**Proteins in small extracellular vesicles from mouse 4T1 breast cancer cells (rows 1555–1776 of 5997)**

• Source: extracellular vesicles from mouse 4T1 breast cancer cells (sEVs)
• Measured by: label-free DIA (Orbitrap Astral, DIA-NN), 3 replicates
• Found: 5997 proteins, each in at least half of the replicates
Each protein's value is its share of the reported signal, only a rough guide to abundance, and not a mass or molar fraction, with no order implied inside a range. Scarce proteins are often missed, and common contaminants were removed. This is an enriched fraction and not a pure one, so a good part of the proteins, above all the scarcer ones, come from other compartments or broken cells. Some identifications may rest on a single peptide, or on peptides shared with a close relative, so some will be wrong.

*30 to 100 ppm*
• Abca3  annotated in: endosome and multivesicular body membrane
• Abcc3  annotated in: basolateral cell membrane and basal cell membrane
• Abi2  annotated in: cell projection and lamellipodium
• Abr  annotated in: cell projection and dendritic spine
• Actl6a  annotated in: nucleus
• Adpgk  annotated in: secreted
• Anln  annotated in: nucleus and cytoplasm
• Ap3b1  annotated in: cytoplasmic vesicle and clathrin-coated vesicle membrane
• Apbb1ip  annotated in: cell membrane and cell projection
• Arhgap18  annotated in: cytoplasm
• Arhgef2  annotated in: cytoplasm and cytoskeleton
• Arhgef40  annotated in: cytoplasm
• Arl6ip5  annotated in: endoplasmic reticulum and cell membrane
• Arpc5l  annotated in: cytoplasm and cytoskeleton
• Atp11c  annotated in: cell membrane and endoplasmic reticulum
• Atp2a2  annotated in: endoplasmic reticulum and sarcoplasmic reticulum membrane
• Atxn10  annotated in: cytoplasm and perinuclear region
• Bin1  annotated in: nucleus and cytoplasm
• Birc6  annotated in: Golgi and endosome
• Bmpr2  annotated in: cell membrane
• Bpnt2  annotated in: Golgi
• Cant1  annotated in: endoplasmic reticulum and Golgi
• Caprin1  annotated in: cytoplasm and cytoplasmic ribonucleoprotein granule
• Cars1  annotated in: cytoplasm
• Cav1  annotated in: Golgi and cell membrane
• Cbfb  annotated in: nucleus
• Ccm2  annotated in: cytoplasm
• Cd14  annotated in: cell membrane and secreted
• Cdc42bpa  annotated in: cytoplasm and cell projection
• Cdk4  annotated in: cytoplasm and nucleus
• Cfb  annotated in: secreted and cell surface
• Chd4  annotated in: nucleus and cytoplasm
• Cherp  annotated in: cytoplasm and perinuclear region
• Chp1  annotated in: nucleus and cytoplasm
• Clta  annotated in: cytoplasmic vesicle membrane and membrane
• Cmtm6  annotated in: cell membrane and early endosome membrane
• Cnot1  annotated in: cytoplasm and p-body
• Cnot7  annotated in: nucleus and cytoplasm
• Comp  annotated in: secreted and extracellular space
• Cops5  annotated in: cytoplasm and cytosol
• Cops6  annotated in: cytoplasm and nucleus
• Cops8  annotated in: cytoplasm and nucleus
• Coro1b  annotated in: cytoplasm and cytoskeleton
• Cryz  annotated in: cytoplasm
• Ctbp1  annotated in: cytoplasm and nucleus
• Ctsh  annotated in: lysosome
• Dcaf1  annotated in: cytoplasm and nucleus
• Dcps  annotated in: cytoplasm and nucleus
• Ddah2  annotated in: cytoplasm and mitochondrion
• Ddx18  annotated in: nucleus and nucleolus
• Ddx19a  annotated in: cytoplasm and nucleus
• Denr  annotated in: cytoplasm
• Dera  annotated in: cytoplasm and cytoplasmic granule
• Derl1  annotated in: endoplasmic reticulum
• Dis3  annotated in: cytoplasm and nucleus
• Dlg3
• Dnajc7  annotated in: cytoplasm and nucleus
• Dnmt1  annotated in: nucleus and cytoplasm
• Dpp3  annotated in: cytoplasm and cytosol
• Dync1i2  annotated in: cytoplasm and cytoskeleton
• Dync1li2  annotated in: cytoplasm and cytoskeleton
• Ecpas  annotated in: endoplasmic reticulum and endosome
• Edc4  annotated in: cytoplasm and p-body
• Eef1e1  annotated in: cytoplasm and nucleus
• Efl1
• Eif1ax  annotated in: cytoplasm
• Eif3i  annotated in: cytoplasm
• Eif4a2
• Elp1  annotated in: cytoplasm and nucleus
• Enpp4  annotated in: cell membrane
• Erbb2  annotated in: cell membrane and cell projection
• Erp44  annotated in: endoplasmic reticulum
• F10  annotated in: secreted
• Fam162a  annotated in: mitochondrion
• Fam3c  annotated in: secreted and cytoplasmic vesicle
• Fcsk
• Fgfr2  annotated in: cell membrane and Golgi
• Frg1  annotated in: nucleus and cajal body
• Galnt1  annotated in: Golgi and secreted
• Galnt3  annotated in: Golgi
• Gclm
• Gdpd5  annotated in: endomembrane system and cytoplasm
• Gga1  annotated in: Golgi and endosome membrane
• Gid8  annotated in: cytoplasm and nucleus
• Glod4  annotated in: mitochondrion
• Grwd1  annotated in: nucleus and nucleolus
• Gusb  annotated in: lysosome and endoplasmic reticulum
• Gys1
• Hars1  annotated in: cytoplasm
• Heg1  annotated in: cell membrane and cell junction
• Hspa4l  annotated in: cytoplasm and nucleus
• Idh2  annotated in: mitochondrion
• Igfbp7  annotated in: secreted
• Irgm1  annotated in: Golgi and cell membrane
• Isyna1  annotated in: cytoplasm
• Jak2  annotated in: endomembrane system and cytoplasm
• Kpna3  annotated in: cytoplasm and nucleus
• Kpna6  annotated in: cytoplasm
• Lamtor1  annotated in: lysosome and late endosome membrane
• Lancl1  annotated in: cytoplasm and cell membrane
• Lgalsl
• Lrrc59  annotated in: microsome membrane and endoplasmic reticulum
• Lsm12  annotated in: cytoplasm
• Luc7l3  annotated in: nucleus
• Lypla1  annotated in: cytoplasm and cell membrane
• Lyst  annotated in: cytoplasm
• Magi1  annotated in: cytoplasm and cell membrane
• Map1lc3b  annotated in: cytoplasmic vesicle and autophagosome membrane
• Mat2b
• Mgat1  annotated in: Golgi and cytoplasm
• Mmp13  annotated in: secreted and extracellular space
• Mpzl3  annotated in: membrane
• Mroh1  annotated in: lysosome
• Mrpl2  annotated in: mitochondrion
• Msh2  annotated in: nucleus and chromosome
• Msto1  annotated in: mitochondrion and cytoplasm
• Naxe  annotated in: mitochondrion and secreted
• Ncbp1  annotated in: nucleus and cytoplasm
• Nf1  annotated in: nucleus and nucleolus
• Nid1  annotated in: secreted and extracellular space
• Nisch  annotated in: cell membrane and cytoplasm
• Nqo1  annotated in: cytoplasm and cytosol
• Nudcd1  annotated in: cytoplasm and nucleus
• Oas1a  annotated in: cytoplasm and mitochondrion
• Otud4  annotated in: cytoplasm and nucleus
• P4ha1  annotated in: endoplasmic reticulum
• Pak4  annotated in: cytoplasm
• Papss1
• Pard6b  annotated in: cytoplasm and cell membrane
• Pbdc1
• Pcmt1  annotated in: cytoplasm and cytosol
• Pcyox1  annotated in: lysosome
• Pfdn2  annotated in: nucleus and cytoplasm
• Pgpep1  annotated in: cytoplasm
• Phip  annotated in: nucleus
• Phkb  annotated in: cell membrane
• Pip4k2b  annotated in: endoplasmic reticulum and cell membrane
• Pip5k1a  annotated in: cell membrane and cytoplasm
• Pitpna  annotated in: cytoplasm and nucleus
• Pla2g4a  annotated in: cytoplasm and Golgi
• Plcg2  annotated in: membrane raft
• Plekho1  annotated in: cell membrane and nucleus
• Plpp1  annotated in: cell membrane and apical cell membrane
• Ppp1cc  annotated in: cytoplasm and nucleus
• Ppp2r5e  annotated in: cytoplasm
• Prkacb  annotated in: cytoplasm and cell membrane
• Prkar2a  annotated in: cytoplasm and cell membrane
• Prpf38b  annotated in: nucleus
• Prss22
• Psmb10  annotated in: cytoplasm and nucleus
• Psmb4  annotated in: cytoplasm and nucleus
• Psme4  annotated in: cytoplasm and cytosol
• Psmg2  annotated in: nucleus
• Psph  annotated in: cytoplasm and cytosol
• Ptpre  annotated in: cell membrane and cytoplasm
• Purb  annotated in: nucleus
• Rabggta
• Rad21  annotated in: nucleus and chromosome
• Ranbp10  annotated in: cytoplasm and nucleus
• Rbmxl1  annotated in: nucleus
• Rcor1  annotated in: nucleus
• Rigi  annotated in: cytoplasm and cell projection
• Rnf128  annotated in: cytoplasm and endomembrane system
• Rnf130  annotated in: membrane and cytoplasm
• Rnf149  annotated in: membrane
• Rnmt  annotated in: nucleus
• Rragc  annotated in: cytoplasm and nucleus
• Sae1  annotated in: nucleus
• Sec16a  annotated in: endoplasmic reticulum and Golgi
• Septin8  annotated in: cytoplasm and cytoskeleton
• Serinc3  annotated in: cell membrane and Golgi
• Shc1  annotated in: cytoplasm and cell junction
• Slc23a2  annotated in: cell membrane
• Slco4a1  annotated in: cell membrane
• Smarca4  annotated in: nucleus
• Smc2  annotated in: nucleus and cytoplasm
• Smchd1  annotated in: chromosome
• Smurf1  annotated in: cytoplasm and cell membrane
• Snrpa1  annotated in: nucleus
• Snrpf  annotated in: cytoplasm and cytosol
• Snx3  annotated in: early endosome and cytoplasmic vesicle
• Snx6  annotated in: early endosome membrane and cytoplasmic vesicle
• Spart  annotated in: cytoplasm and midbody
• Spast  annotated in: membrane and endoplasmic reticulum
• Specc1  annotated in: nucleus and membrane
• Sptbn1  annotated in: cytoplasm and cytoskeleton
• Srp68  annotated in: cytoplasm and nucleus
• Ssb  annotated in: nucleus
• Sspn  annotated in: cell membrane and sarcolemma
• St3gal4  annotated in: Golgi
• Taok3  annotated in: cytoplasm and cell membrane
• Tbc1d15  annotated in: cytoplasm
• Tbk1  annotated in: cytoplasm
• Thoc5  annotated in: nucleus and cytoplasm
• Tlr2  annotated in: cell membrane and cytoplasmic vesicle
• Tma7
• Tmem192  annotated in: lysosome and late endosome
• Tmem237  annotated in: membrane and cell projection
• Tmpo  annotated in: nucleus and chromosome
• Tnc  annotated in: secreted and extracellular space
• Tnfaip2
• Tnfaip3  annotated in: cytoplasm and nucleus
• Tnik  annotated in: nucleus and cytoplasm
• Tom1l2
• Tra2a  annotated in: nucleus
• Traf2  annotated in: cytoplasm
• Trip6  annotated in: cytoplasm and cytoskeleton
• Txndc9  annotated in: cytoplasm and nucleus
• U2surp  annotated in: nucleus
• Ubap1  annotated in: cytoplasm and cytosol
• Ubb  annotated in: cytoplasm and nucleus
• Ubr5  annotated in: nucleus and cytoplasm
• Uchl5  annotated in: cytoplasm and nucleus
• Uso1  annotated in: cytoplasm and cytosol
• Vamp5  annotated in: cell membrane and endomembrane system
• Vbp1  annotated in: cytoplasm and nucleus
• Vps37d  annotated in: late endosome membrane
• Wdr43  annotated in: nucleus and nucleolus
• Wdr6  annotated in: cytoplasm
• Wipf1  annotated in: cytoplasmic vesicle and cytoplasm
• Znf207  annotated in: nucleus and chromosome
• Zzef1